## Pseudomonas putida pvdI, Non-ribosomal peptide synthetase (Subunit of ferribactin synthase) [Q88F77]

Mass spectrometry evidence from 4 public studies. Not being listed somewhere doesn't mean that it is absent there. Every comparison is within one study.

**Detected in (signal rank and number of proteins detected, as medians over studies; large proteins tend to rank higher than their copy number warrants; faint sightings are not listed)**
  cultured cells — rank 1300 of 2900 (2 studies, 290 to 2300)

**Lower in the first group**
  CRISPRi PP_0751+PP_0814+PP_4189 vs control strain [Pseudomonas putida KT2440 CRISPRi strains engineered for isoprenol production]: 12x (n=3)
  30 mM NaF vs no NaF in PP_3125 deletion [Pseudomonas putida KT2440 cells in early exponential growth]: 3.2x (n=3)